# Cer 18:0;O3/16:1

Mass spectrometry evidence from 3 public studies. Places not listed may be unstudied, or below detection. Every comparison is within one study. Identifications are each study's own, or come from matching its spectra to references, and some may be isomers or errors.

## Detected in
- bone (Homo sapiens) | 1 study
- epididymal adipose tissue (Mus musculus) | 1 study
- bone marrow-derived macrophages (Mus musculus) | 1 study

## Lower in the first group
- bone marrow-derived macrophages from mice; LPS plus IFNγ vs untreated: 1.9x (n=4)